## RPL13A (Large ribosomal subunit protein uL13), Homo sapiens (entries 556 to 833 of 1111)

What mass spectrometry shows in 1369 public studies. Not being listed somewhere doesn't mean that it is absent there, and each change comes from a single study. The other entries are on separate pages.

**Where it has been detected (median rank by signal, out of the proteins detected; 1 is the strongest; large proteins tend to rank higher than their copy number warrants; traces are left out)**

- substantia nigra [rank 670 of 5000 (2 studies, 660 to 680)]
- bone marrow plasma cells [rank 600 of 3900 (1 study)]
- SiHa cells [rank 360 of 1400 (1 study)]
- bladder cancer cell lines [rank 670 of 4900 (1 study)]
- monocyte-derived macrophages [rank 680 of 5000 (8 studies, middle half 580 to 870)]
- kidney organoids [rank 600 of 3800 (2 studies, 490 to 710)]
- iPSC-derived neuronal cells [rank 850 of 7600 (1 study)]
- placental villi (Homo sapiens with Zika virus) [rank 560 of 3200 (1 study)]
- SK-BR-3 cells [rank 740 of 5700 (2 studies, 720 to 750)]
- cultured breast cell line [rank 820 of 6900 (1 study)]
- intestinal epithelial cell monolayers [rank 730 of 5500 (1 study)]
- differentiated neurons [rank 560 of 3200 (1 study)]
- iPSC-derived midbrain dopaminergic neurons [rank 820 of 6800 (2 studies, 220 to 1400)]
- Ewing sarcoma cells [rank 860 of 7300 (1 study)]
- glomeruli [rank 570 of 3300 (2 studies, 190 to 960)]
- fibroblasts (Homo sapiens with Murine respirovirus) [rank 860 of 7300 (1 study)]
- conventional CD4+ T cells [rank 550 of 3000 (1 study)]
- skin [rank 570 of 3200 (12 studies, middle half 420 to 910)]
- cultured adipocytes [rank 800 of 6000 (1 study)]
- MSTO-211H spheroids [rank 200 of 360 (1 study)]
- MEL202 R625G-DEG cells [rank 940 of 7900 (1 study)]
- esophagus [rank 560 of 2800 (6 studies, 360 to 860)]
- hepatocyte spheroids [rank 610 of 3400 (2 studies, 380 to 840)]
- brainstem [rank 670 of 4000 (1 study)]
- iPSC-derived microglia [rank 740 of 4800 (4 studies, 560 to 1400)]
- intervertebral disc (Homo sapiens with Mycobacterium tuberculosis) [rank 400 of 1400 (1 study)]
- SCaBER cells [rank 790 of 5400 (1 study)]
- regulatory T cells [rank 600 of 3100 (1 study)]
- tumor-associated macrophages [rank 750 of 4700 (2 studies, 390 to 1100)]
- embryoid bodies [rank 940 of 7200 (1 study)]
- MDA-MB-231-LM2 cells [rank 830 of 5600 (1 study)]
- tonsil [rank 670 of 3600 (2 studies, 560 to 770)]
- epidermal keratinocytes [rank 600 of 2900 (3 studies, 470 to 800)]
- MDA-MB-436 cells [rank 450 of 1600 (1 study)]
- ovary [rank 670 of 3600 (2 studies, 540 to 810)]
- NALM-6 cells [rank 1000 of 8100 (1 study)]
- induced neurons [rank 870 of 5900 (5 studies, 500 to 1700)]
- UM-UC-3 cells [rank 730 of 4100 (2 studies, 440 to 1000)]
- BT12 cells [rank 550 of 2400 (1 study)]
- neural stem cell spheroids [rank 590 of 2600 (1 study)]
- subcutaneous adipose tissue [rank 720 of 3900 (3 studies, 490 to 2700)]
- vertebra bone marrow [rank 850 of 5400 (1 study)]
- lung airway cells [rank 440 of 1500 (1 study)]
- MCF7-TR cells [rank 410 of 1300 (1 study)]
- heart [rank 680 of 3500 (4 studies, 620 to 1300)]
- vertebra [rank 870 of 5700 (1 study)]
- meibomian gland carcinoma cells [rank 720 of 3800 (1 study)]
- adrenal gland [rank 930 of 6300 (3 studies, 680 to 1000)]
- patient-derived glioblastoma cells [rank 750 of 4100 (1 study)]
- MO3.13 cells [rank 510 of 1800 (2 studies, 310 to 700)]
- dental pulp stem cells [rank 780 of 4400 (1 study)]
- right atrium [rank 860 of 5200 (2 studies, 730 to 980)]
- placental villi [rank 670 of 3200 (1 study)]
- endothelial cells [rank 620 of 2700 (2 studies, 320 to 920)]
- retina [rank 770 of 4100 (2 studies, 660 to 870)]
- epithelium overlying fibroblastic foci [rank 600 of 2500 (1 study)]
- skin-derived mast cells [rank 770 of 4100 (1 study)]
- RERF-LC-KJ cells [rank 690 of 3300 (1 study)]
- myocardium [rank 650 of 2800 (1 study)]
- pheochromocytoma cells [rank 740 of 3600 (1 study)]
- liver [rank 850 of 4700 (19 studies, middle half 440 to 980)]
- monocytes [rank 670 of 2900 (4 studies, 320 to 960)]
- OCI-Ly1 cells [rank 1100 of 7900 (1 study)]
- epidermis [rank 400 of 1000 (3 studies, 220 to 400)]
- ACH-3P cells [rank 640 of 2600 (1 study)]
- semen [rank 530 of 1800 (1 study)]
- colorectal cancer organoids [rank 1000 of 6300 (2 studies, 600 to 1400)]
- Tig120 fibroblasts [rank 740 of 3500 (1 study)]
- lymph node [rank 570 of 2000 (1 study)]
- sonicate fluid [rank 670 of 2700 (1 study)]
- brown adipocytes [rank 710 of 3100 (1 study)]
- cervical squamous cell carcinoma cells [rank 1000 of 6300 (1 study)]
- NCI-H292 cells [rank 590 of 2000 (1 study)]
- NCI-H1568 cells [rank 1100 of 7200 (1 study)]
- skin mast cells [rank 710 of 2900 (1 study)]
- skull bone marrow [rank 870 of 4300 (1 study)]
- ReN-derived astrocytes [rank 640 of 2300 (1 study)]
- EBC-1 cells [rank 1100 of 7100 (1 study)]
- K029A cells [rank 1100 of 6600 (1 study)]
- carotid atherosclerotic plaque [rank 740 of 3000 (2 studies, 390 to 1100)]
- left atrium [rank 990 of 5300 (1 study)]
- RT-112 cells [rank 700 of 2600 (2 studies, 29 to 1400)]
- LM3 cells [rank 1000 of 5300 (1 study)]
- adipose tissue mast cells [rank 750 of 3000 (1 study)]
- prefrontal cortex [rank 980 of 5000 (2 studies, 820 to 1200)]
- bronchoalveolar lavage fluid [rank 950 of 4600 (1 study)]
- 1411H cells [rank 640 of 2100 (1 study)]
- SNU-475 cells [rank 450 of 1000 (1 study)]
- 3D bone model [rank 830 of 3300 (1 study)]
- prostate [rank 720 of 2500 (3 studies, 680 to 1400)]
- B cells [rank 770 of 2900 (3 studies, 230 to 1500)]
- nasal mucosa [rank 910 of 4000 (1 study)]
- skeletal muscle myotubes [rank 850 of 3400 (2 studies, 390 to 1300)]
- kidney tubulointerstitium [rank 1200 of 6800 (1 study)]
- pancreatic cancer cell lines [rank 860 of 3500 (1 study)]
- lymphoblastoid cells [rank 880 of 3600 (2 studies, 780 to 990)]
- sensorimotor cortex [rank 840 of 3200 (1 study)]
- gingiva [rank 570 of 1400 (1 study)]
- iPSC-derived cortical neurons [rank 1100 of 5500 (2 studies, 210 to 2000)]
- OE33 cells [rank 1000 of 4600 (2 studies, 280 to 1700)]
- temporal cortex [rank 1000 of 4800 (2 studies, 1000 to 1100)]
- chorionic villi [rank 420 of 770 (1 study)]
- urothelial tumor cells [rank 940 of 3700 (1 study)]
- middle temporal gyrus [rank 880 of 3200 (1 study)]
- 92-1 cells [rank 840 of 2900 (1 study)]
- entorhinal cortex [rank 1100 of 4800 (1 study)]
- kidney [rank 880 of 3200 (5 studies, 190 to 1600)]
- small airway [rank 800 of 2600 (1 study)]
- gingival crevicular fluid (Homo sapiens with microbial community) [rank 780 of 2500 (1 study)]
- gastric tumor tissue immune cells [rank 640 of 1600 (1 study)]
- WPMY-1 cells [rank 880 of 3100 (1 study)]
- organotypic epidermis [rank 1300 of 6700 (1 study)]
- circulating osteoprogenitor cells [rank 860 of 2900 (1 study)]
- interventricular septum [rank 1200 of 5400 (1 study)]
- BeWo b30 cells [rank 1100 of 4000 (1 study)]
- pleura [rank 1200 of 5500 (1 study)]
- UPMM3 cells [rank 960 of 3200 (1 study)]
- peripheral blood leukocytes [rank 1100 of 4100 (1 study)]
- uterine fluid [rank 840 of 2400 (1 study)]
- left ventricle myocardium [rank 920 of 2800 (1 study)]
- iPSC-derived retinal pigment epithelium [rank 1500 of 7600 (1 study)]
- tumor interstitial fluid [rank 820 of 2200 (1 study)]
- glomerulus [rank 760 of 1900 (3 studies, 280 to 1900)]
- cortical organoids [rank 1200 of 4900 (4 studies, 380 to 2100)]
- 3D intestinal model [rank 580 of 1100 (1 study)]
- sural nerve [rank 540 of 920 (1 study)]
- sputum [rank 760 of 1800 (1 study)]
- 3D intestinal model (Homo sapiens with Entamoeba histolytica) [rank 630 of 1200 (1 study)]
- JJN-3 cells [rank 1600 of 8400 (1 study)]
- bone marrow mesenchymal stromal cells [rank 1300 of 4800 (2 studies, 430 to 2100)]
- left ventricle [rank 1300 of 5000 (5 studies, 970 to 2200)]
- skeletal muscle [rank 960 of 2700 (11 studies, middle half 690 to 1100)]
- testis [rank 1100 of 3900 (2 studies)]
- high-grade glioma [rank 890 of 2300 (1 study)]
- paraganglioma [rank 1100 of 3500 (1 study)]
- GP2d cells [rank 1500 of 6200 (1 study)]
- thoracic aorta [rank 1600 of 6800 (1 study)]
- peripheral blood mononuclear cells [rank 1400 of 5500 (4 studies, 240 to 2300)]
- bone marrow stromal stem cells [rank 1200 of 3700 (1 study)]
- coronary artery endothelial cells [rank 1300 of 4700 (3 studies, 66 to 1800)]
- tear fluid [rank 1000 of 2700 (6 studies, 460 to 1200)]
- sperm [rank 980 of 2600 (7 studies, 440 to 1700)]
- cerebral cortex [rank 1400 of 5500 (4 studies, 1300 to 2400)]
- endometrium [rank 1200 of 4000 (1 study)]
- 786-O cells [rank 640 of 1100 (2 studies, 240 to 1000)]
- urothelial tumoroids [rank 1200 of 3800 (1 study)]
- placenta [rank 1000 of 2500 (1 study)]
- blood neutrophils [rank 1200 of 3800 (9 studies, middle half 1000 to 1700)]
- gastric tumor tissue [rank 770 of 1500 (1 study)]
- gastric tumor stroma [rank 790 of 1500 (1 study)]
- upper respiratory tract swabs (Homo sapiens with Severe acute respiratory syndrome coronavirus 2) [rank 700 of 1200 (1 study)]
- stem cell-derived islets [rank 1400 of 4700 (1 study)]
- hippocampal graft (Homo sapiens with Mus musculus) [rank 1800 of 7600 (1 study)]
- skull [rank 1300 of 4200 (2 studies, 890 to 1800)]
- umbilical cord blood [rank 970 of 2200 (1 study)]
- frontal cortex [rank 1500 of 5300 (2 studies, 590 to 2400)]
- adipocytes [rank 1300 of 3700 (2 studies, 920 to 1600)]
- NLF cells [rank 1200 of 3600 (1 study)]
- naive pluripotent stem cells [rank 1400 of 4300 (1 study)]
- endometrial organoids [rank 680 of 1100 (1 study)]
- PANC-1 and stellate cell co-culture [rank 950 of 2000 (1 study)]
- alveoli [rank 790 of 1400 (1 study)]
- UPMM2 cells [rank 1200 of 3000 (1 study)]
- NCI-H929 cells [rank 2000 of 8500 (1 study)]
- anus [rank 1100 of 2600 (1 study)]
- dental plaque (microbial community with Homo sapiens) [rank 1100 of 2500 (1 study)]
- brain [rank 1500 of 5100 (3 studies, 1200 to 1600)]
- acute myeloid leukemia cells [rank 1400 of 4300 (1 study)]
- mammary xenograft tumor (Homo sapiens with Mus musculus) [rank 2000 of 8100 (1 study)]
- soleus muscle [rank 1300 of 3600 (1 study)]
- premotor cortex [rank 1400 of 3700 (1 study)]
- muscle-tendon tissue [rank 1200 of 3000 (1 study)]
- hepatocyte-like cells [rank 1300 of 3300 (1 study)]
- hippocampus [rank 1500 of 4200 (3 studies, 530 to 1800)]
- HFF-1 cells (Homo sapiens with Monkeypox virus) [rank 1300 of 3000 (1 study)]
- trophoblast stem cells [rank 1500 of 4400 (1 study)]
- HFF cells infected with parasites (Toxoplasma gondii with Homo sapiens) [rank 1500 of 4000 (1 study)]
- meningioma [rank 1100 of 2100 (1 study)]
- heart left ventricle [rank 1800 of 5500 (3 studies, 1300 to 2100)]
- infrarenal aorta [rank 1200 of 2300 (1 study)]
- NBL-S cells [rank 1500 of 3900 (1 study)]
- skeletal muscle fibers [rank 1200 of 2200 (3 studies, 510 to 1400)]
- VM-Cub-1 cells [rank 1200 of 2400 (1 study)]
- intervertebral disc [rank 940 of 1400 (1 study)]
- white matter [rank 1600 of 3600 (3 studies, 1200 to 1800)]
- urine [rank 1300 of 2300 (1 study)]
- SW1710 cells [rank 1400 of 2500 (1 study)]
- thyroid [rank 1200 of 1900 (3 studies, 650 to 1400)]
- ABC-1 cells [rank 1600 of 3300 (1 study)]
- iris [rank 1400 of 2800 (1 study)]
- SUIT-2.028 cells [rank 1200 of 1700 (1 study)]
- motor cortex [rank 1500 of 3000 (1 study)]
- oocytes [rank 1200 of 1900 (1 study)]
- urinary bladder [rank 1900 of 4600 (1 study)]
- temporal artery [rank 1900 of 4200 (1 study)]
- occipital cortex [rank 1800 of 3800 (1 study)]
- adrenal medulla [rank 1500 of 2400 (1 study)]
- internal thoracic artery endothelial cells [rank 1600 of 3000 (1 study)]
- myospheres [rank 1600 of 2500 (1 study)]
- thrombus [rank 1500 of 2300 (1 study)]
- medulloblastoma [rank 2800 of 7700 (2 studies, 630 to 5000)]
- meninges [rank 1600 of 2400 (1 study)]
- temporal lobe [rank 2100 of 3800 (1 study)]
- parietal cortex [rank 2100 of 3700 (1 study)]
- Patu-T cells [rank 1900 of 2800 (1 study)]
- cerebellum [rank 2200 of 3700 (3 studies, 530 to 2300)]
- prostate tumor orthograft (Homo sapiens with Mus musculus) [rank 2000 of 3000 (1 study)]
- blood [rank 2200 of 3400 (1 study)]

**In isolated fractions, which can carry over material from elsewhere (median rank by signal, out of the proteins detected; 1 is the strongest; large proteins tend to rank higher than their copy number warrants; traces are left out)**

- IMR-90 cells, insoluble fraction [rank 7 of 7300 (1 study)]
- HEK293 cells, polysome fractions 11-20 [rank 12 of 2300 (1 study)]
- HEK293 cells, polysome fractions 9-10 [rank 28 of 2900 (1 study)]
- Huh7 cells, polysomes [rank 18 of 990 (1 study)]
- HEK293T cells, microsomes [rank 59 of 6400 (1 study)]
- Huh7 cells, polysomes (Homo sapiens with Poliovirus) [rank 26 of 990 (1 study)]
- virions (Zaire ebolavirus with Homo sapiens) [rank 48 of 3300 (1 study)]
- HEK293F cells, sucrose cushion pellet [rank 39 of 2000 (1 study)]
- mammary epithelial cells, ribosomes [rank 28 of 880 (1 study)]
- A549 cells, early endosomes (Homo sapiens with Influenza A virus) [rank 96 of 7400 (1 study)]
- rhabdomyosarcoma cells, membranes [rank 90 of 4500 (1 study)]
- HEK293F cells, microsomes [rank 82 of 3500 (1 study)]
- Huh7 cells, polysomes (Homo sapiens with Zika virus) [rank 43 of 960 (1 study)]
- HEK293F cells, cytoplasm [rank 110 of 5700 (1 study)]
- Huh7 cells, polysomes (Homo sapiens with Dengue virus) [rank 46 of 880 (1 study)]
- K562 cells, extracellular vesicles [rank 71 of 1700 (2 studies, 54 to 88)]
- MOLM-14 cells, extracellular vesicles [rank 94 of 2800 (1 study)]
- HEK293 cells, Sarkosyl-soluble fraction [rank 110 of 3300 (1 study)]
- MDA-MB-231 cells, nucleus [rank 130 of 4600 (1 study)]
- HEK293 cells, mitochondria [rank 160 of 6900 (3 studies, 120 to 290)]
- engineered vascular tissue, ECM-enriched extract (guanidine) [rank 170 of 7800 (1 study)]
- kidney organoids, cellular fraction [rank 130 of 4100 (1 study)]
- NCI-H358 tumoroids, extracellular matrix extract [rank 100 of 2500 (1 study)]
- BLaER1 cells, chromatin [rank 140 of 4800 (1 study)]
- HEK293T cells, extracellular vesicles [rank 100 of 2300 (4 studies, 74 to 210)]
- fibroblasts, organelles (Homo sapiens with Murine respirovirus) [rank 170 of 6700 (1 study)]
- myoblasts, membranes [rank 120 of 3000 (1 study)]
- fibroblasts, organelles [rank 180 of 6700 (1 study)]
- HL-60 cells, nucleus [rank 97 of 1900 (1 study)]
- MM.1S cells, cell surface [rank 130 of 2900 (1 study)]
- HEK293T cells, virus-like particles [rank 24 of 93 (1 study)]
- BEL-1 cells, cell surface [rank 120 of 2300 (1 study)]
- KOPN-8 cells, cell surface [rank 120 of 2100 (1 study)]
- HEK293F cells, cytosol [rank 140 of 2900 (1 study)]
- Expi293F cells, ribosomes [rank 51 of 410 (1 study)]
- kidney organoids, extracellular matrix [rank 160 of 3500 (1 study)]
- Huh7 cells, cytoplasm [rank 200 of 5700 (1 study)]
- KE-37 cells, centrosomes [rank 150 of 3000 (1 study)]
- iPSC-derived cardiac fibroblast matrix, decellularized extracellular matrix [rank 210 of 5700 (1 study)]
- MDA-MB-231 cells, cytosol [rank 180 of 4200 (1 study)]
- NGP cells, plasma membrane [rank 210 of 5500 (1 study)]
- NCCIT cells, membranes [rank 170 of 3400 (1 study)]
- ARH-77 cells, cell surface [rank 140 of 2500 (1 study)]
- A549 cells, late endosomes (Homo sapiens with Influenza A virus) [rank 250 of 7200 (1 study)]
- AMO-1 cells, cell surface [rank 150 of 2600 (3 studies, 68 to 460)]
- foreskin fibroblasts, cytoplasm [rank 230 of 5900 (1 study)]
- glioblastoma cells, mitochondria-associated membranes [rank 260 of 7500 (1 study)]
- RPMI 8226 cells, cell surface [rank 160 of 2900 (2 studies, 120 to 200)]
- HT-1197 cells, amyloid fraction [rank 120 of 1500 (1 study)]
- L363 cells, cell surface [rank 160 of 3000 (1 study)]
- 16HBE14o- cells, extracellular vesicles [rank 87 of 830 (1 study)]
- HEK293F cells, nucleus [rank 220 of 5100 (1 study)]
- MOLM-13 cells, mitochondria [rank 140 of 2100 (1 study)]
- liver, microsomes [rank 200 of 3800 (1 study)]
- HEK293 cells, extracellular vesicles [rank 88 of 770 (1 study)]
- SW1353 cells, ribosomes [rank 61 of 360 (1 study)]
- MRC-5 cells, membranes [rank 170 of 2800 (1 study)]
- THP-1 macrophages, lipid droplets [rank 130 of 1600 (1 study)]
- fetal cortex cerebroids, soluble ECM fraction [rank 180 of 2800 (1 study)]
- SUM159PT cells, lipid droplets [rank 86 of 620 (1 study)]
- SK-BR-3 cells, membranes [rank 180 of 2500 (1 study)]
- C-33 A cells, cytoplasm [rank 170 of 2300 (1 study)]
- HEK293 cells, chromatin [rank 250 of 4500 (1 study)]
- HEK293 cells, nucleoplasm [rank 220 of 3400 (1 study)]
- U2OS cells, nucleus [rank 210 of 3100 (1 study)]
- K562 cells, mitochondria soluble fraction [rank 180 of 2200 (1 study)]
- PNT2 cells, membranes [rank 210 of 3000 (1 study)]
- trophectoderm stem cells, cell surface [rank 120 of 1000 (1 study)]
- EBV B lymphoblastoid cells, cell surface [rank 200 of 2700 (1 study)]
- umbilical vein endothelial cells, mitochondria [rank 210 of 2900 (1 study)]